== Zinc finger protein 639 (ZNF639) in Homo sapiens ==

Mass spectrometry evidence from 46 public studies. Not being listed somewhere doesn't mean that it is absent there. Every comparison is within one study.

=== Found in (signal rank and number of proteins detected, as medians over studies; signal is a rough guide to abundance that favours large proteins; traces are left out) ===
SK-N-BE(2) cells; #3700 of 7600 (1 study)
HEK293T cells; #3700 of 7600 (3 studies, 1500 to 6500)
2-cell embryo; #3500 of 6100 (1 study)
K562 cells; #4300 of 8100 (3 studies, 2800 to 5700)
MCF-7 cells; #4400 of 8000 (2 studies, 3500 to 5300)
blastocyst; #3800 of 5800 (1 study)
Flp-In T-REx 293 cells; #4600 of 8300 (1 study)
germinal vesicle oocytes; #4000 of 6000 (1 study)
NALM-6 cells; #4900 of 8100 (1 study)
LM2 cells; #4700 of 7100 (1 study)
T-ALL cells; #5000 of 7500 (1 study)
trophectoderm-like cells; #5400 of 8600 (1 study)
OCI-Ly1 cells; #5200 of 7900 (1 study)
HEK293 cells; #5400 of 8200 (5 studies, 3300 to 7200)
HCT116 cells; #5800 of 9300 (2 studies, 4400 to 7200)
D283 Med cells; #6000 of 9600 (1 study)
1321N1 cells; #6300 of 11000 (1 study)
PC-3 cells; #6100 of 9000 (1 study)
Huh7 cells; #7100 of 11000 (1 study)

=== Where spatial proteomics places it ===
nucleus; NCI-H1975 cells, NCI-H2009 cells, NCI-H727 cells, HEK293 cells
nucleosol; HCC827 cells, MCF7 cells
nucleus, including speckles; HCC827 cells, NCI-H322 cells

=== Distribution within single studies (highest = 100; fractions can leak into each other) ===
HCC1599 cells 100, MDA-MB-453 cells 84, HCC2157 cells 82, SUM185PE cells 60, down to MDA-MB-468 cells 53
fractions of neural stem cells: nucleus 100, whole 41, cytosol 41

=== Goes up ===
human HCT116 cells | indisulam (24 h) vs DMSO | 1.8× (n=6)
human HEK293T cells | MLN4924 (2 µM, 24 h) vs DMSO | 1.5× (n=3)
human induced pluripotent stem cells 201B7 vs human dermal fibroblasts HDF1388 in culture | iPSC 201B7 vs parental dermal fibroblasts | 3.3× (n=3)
early-stage non-small cell lung cancer tumours | large cell neuroendocrine carcinoma vs adenocarcinoma | 1.3× (n=10)

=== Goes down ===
primary B cells isolated from human peripheral blood and cultured | EBV infection (14 days) vs uninfected | 1.7× (n=3)
human HEK293T cells | chronic heat stress 39 °C for 1 day vs 37 °C, Hsp90β knockout | 1.7× (n=3)
human KOLF2.1J iPSCs differentiated into neurons in culture | day 10 of neuronal differentiation vs undifferentiated iPSCs | 1.6× (n=5)
human KOLF2.1J iPSCs differentiated into neurons in culture | day 14 of neuronal differentiation vs undifferentiated iPSCs | 2.2× (n=5)
human KOLF2.1J iPSCs differentiated into neurons in culture | day 21 of neuronal differentiation vs undifferentiated iPSCs | 3.5× (n=5)
human PC3 cells | compound T (48 h) vs DMSO | 1.9× (n=3)
human ReNcell neural stem cells differentiated into neurons | day 3 vs day 0 of neuronal induction, 2D culture | 1.9× (n=2)
human ReNcell neural stem cells differentiated into neurons | day 8 vs day 0 of neuronal induction, 2D culture | 2× (n=2)
human ReNcell neural stem cells differentiated into neurons | day 18 vs day 0 of neuronal induction, 2D culture | 2.4× (n=2)
human SH-SY5Y neuroblastoma cells | differentiation for 10 days vs undifferentiated, wild type | 2.3× (n=3)
human SW1222 colorectal cancer cells | hypoxia vs normoxia, both at pH 6.4 | 2.7× (n=3)
human SW1222 colorectal cancer cells | acidic pH 6.4 vs pH 7.4, both in hypoxia | 2.1× (n=3)
human U251 glioblastoma cells under continuous temozolomide treatment | temozolomide for 3 days vs untreated | 1.6× (n=5)
human U251 glioblastoma cells under continuous temozolomide treatment | temozolomide for 6 days vs untreated | 1.9× (n=5)
human U251 glioblastoma cells under continuous temozolomide treatment | temozolomide for 10 days vs untreated | 2.2× (n=5)

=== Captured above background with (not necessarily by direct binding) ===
anti-His pull-downs from human HEK293T Flp-In T-REx cells after DSP cross-linking and digitonin lysis | AFG3L2-His pull-down vs cells without His-tagged bait | 2.5× (n=4)
streptavidin pull-downs from human U2OS Flp-In T-REx cells expressing TurboID fusions, induced with tetracycline for 24 h | TurboID-Δ133p53α pull-down vs TurboID alone | quantified only in Δ133p53α (n=3)
RIME chromatin pull-downs from human VCaP cells | SUMO2/3 pull-down vs IgG control pull-down, vehicle-treated | quantified only in SUMO DMSO vehicle (n=3)

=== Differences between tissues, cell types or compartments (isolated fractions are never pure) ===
Homo sapiens CD4+ T cells | nucleus vs cytosol, resting cells | 6.1× higher (n=3)
human neural stem cells | nucleus vs whole cell input | 2.4× higher (n=4)
human neural stem cells | nucleus vs cytosol | 2.4× higher (n=4)

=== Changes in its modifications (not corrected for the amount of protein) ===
S200 phosphorylation (Q9UID6): human U2OS osteosarcoma cells | ionizing irradiation vs untreated, RNA-Bee lysis | 2.5× higher (n=3)
S60 phosphorylation (Q9UID6): human SW-480 colorectal adenocarcinoma cells | LB-100 (4 µM, 12 h) vs untreated | 1.6× lower (n=4)
S88 phosphorylation (Q9UID6): human BL-2 Burkitt lymphoma cells | 30 min anti-IgM stimulation vs unstimulated, both with DMSO solvent | 1.4× higher (n=2)
S88 phosphorylation (Q9UID6): human OVCAR5 ovarian cancer cells | cisplatin for 24 h vs untreated, V5-CT45 cells | quantified only in CT45 untreated (n=4)
S88 phosphorylation (Q9UID6): human RPE-1 retinal pigment epithelial cells | DYRK1A(WT)-SFB overexpression vs parental | 1.7× higher (n=4)
S88 phosphorylation (Q9UID6): human RPE-1 retinal pigment epithelial cells | kinase-dead DYRK1A(K188R)-SFB vs wild-type DYRK1A-SFB overexpression | 2.2× lower (n=4)